Escherichia coli aroK – Shikimate kinase 1

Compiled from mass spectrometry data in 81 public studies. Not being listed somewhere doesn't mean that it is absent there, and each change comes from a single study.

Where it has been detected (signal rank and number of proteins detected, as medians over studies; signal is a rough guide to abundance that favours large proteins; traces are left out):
* cultured cells (Escherichia coli with Escherichia virus T7): rank 230 of 2700 (1 study)
* cultured cells: rank 420 of 1700 (66 studies, middle half 320 to 590)
* biofilm: rank 480 of 2100 (2 studies, 420 to 550)
* cultured cells (Escherichia coli with Escherichia phage hildybeyeler): rank 510 of 2400 (1 study)
* cultured cells (Escherichia coli with Piromyces finnis): rank 420 of 1600 (1 study)
* cultured cells (Escherichia coli with Eggerthella lenta): rank 460 of 1300 (1 study)
* adhered cells: rank 490 of 1000 (1 study)
* SNU-C5 cells (Homo sapiens with Escherichia coli): rank 5400 of 9100 (1 study)

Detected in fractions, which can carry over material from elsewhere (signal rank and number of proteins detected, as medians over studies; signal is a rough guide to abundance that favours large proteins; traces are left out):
* cultured cells, ribosomes: rank 86 of 660 (1 study)
* cultured cells, soluble fraction: rank 240 of 2100 (1 study)
* cultured cells, 50S ribosomal subunits: rank 150 of 560 (1 study)
* cultured cells, 20S particles: rank 290 of 1100 (1 study)
* culture medium (Escherichia phage lambda with Escherichia coli): rank 340 of 1500 (1 study)
* cultured cells, insoluble fraction: rank 430 of 2100 (1 study)
* cultured cells, soluble high molecular weight fraction: rank 440 of 1800 (1 study)

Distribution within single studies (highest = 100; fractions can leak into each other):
* fractions of cultured cells: Tris-soluble fraction 100, Tris/Triton X-100-soluble fraction 5

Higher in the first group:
* Escherichia coli K-12 cells growing in LB | 90 min outgrowth vs stationary phase (0 min) | 6.9-fold (n=2)
* human SNU-C5 colorectal cancer cells | EPEC-1 TirAA infection (2 h) vs uninfected | 27-fold (n=2)

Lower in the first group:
* Escherichia coli K-12 cells | editing-deficient IleRS vs wild-type IleRS, both with clpB deletion and norvaline added | 1.7-fold (n=4)
* Escherichia coli K-12 cells | norvaline added vs no addition, editing-deficient IleRS with clpB deletion | 1.6-fold (n=4)
* Escherichia coli W3110 Δrha cells carrying a rhamnose-inducible expression vector, grown in LB | periplasmic hGH production (PhoA signal peptide) vs empty vector | quantified only in empty vector (n=3)
* OOPS interphase (protein-RNA adducts) from UV-cross-linked Escherichia coli K-12 DH5α cells grown in M9LB medium | early stationary phase vs exponential phase | 1.4-fold (n=3)
* Escherichia coli K-12 MG1655 cells grown in Gutnick minimal medium and nitrogen-starved for 24 h | hfq deletion vs wild type | 1.3-fold (n=3)
* Escherichia coli K-12 MG1655 cultures | 5x rnpA49 amplification vs rnpA49 parent, both at 40 C | 1.4-fold (n=2)
* Escherichia coli BLR(DE3) cells grown in Luria Bertani broth | stationary phase (22 h) vs exponential phase (3 h) | 3.3-fold (n=5)

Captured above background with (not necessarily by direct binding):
* anti-FLAG pull-downs from formaldehyde-crosslinked Escherichia coli MG1655 cultures | RpoC-3xFLAG pull-down vs no-FLAG control pull-down | 2.3-fold (n=3)
* pull-downs from Escherichia coli MG1655 lysate with immobilized DXPS-ABP 1 adducts | DXPS-ABP 1 adduct pull-down vs biotin control | 2.6-fold (n=3, technical repeats)

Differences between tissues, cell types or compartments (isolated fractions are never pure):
* Escherichia coli K-12 MG1655 cells grown in LB to early stationary phase | Tris/Triton X-100-soluble fraction vs Tris-soluble fraction | 11-fold lower (n=3)